Title: MXRA5 – Matrix remodeling associated 5 in Equus caballus

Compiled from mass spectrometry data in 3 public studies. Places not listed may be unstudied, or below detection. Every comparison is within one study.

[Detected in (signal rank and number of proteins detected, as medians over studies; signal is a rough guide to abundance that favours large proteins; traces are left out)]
- left ventricle: #610 of 2700 (1 study)
- right atrium: #730 of 3000 (1 study)
- left atrium: #810 of 3100 (1 study)
- deep digital flexor tendon: #940 of 3900 (1 study)
- myofibroblasts: #1200 of 3200 (1 study)
- superficial digital flexor tendon: #1500 of 4600 (1 study)
- common digital extensor tendon: #2100 of 3800 (1 study)

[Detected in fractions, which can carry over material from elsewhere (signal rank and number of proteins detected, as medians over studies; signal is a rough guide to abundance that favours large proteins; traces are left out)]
- myofibroblasts, culture medium: #28 of 610 (1 study)
- co-culture, culture medium: #66 of 600 (1 study)

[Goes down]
- atrial fibrillation vs control — left atrium myocardial biopsies of horses — 2.9× (n=6)

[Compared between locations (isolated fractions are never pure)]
- deep digital flexor tendon vs common digital extensor tendon — Equus caballus — 3.4× higher (n=19)
- superficial digital flexor tendon vs common digital extensor tendon — Equus caballus — 1.7× higher (n=19)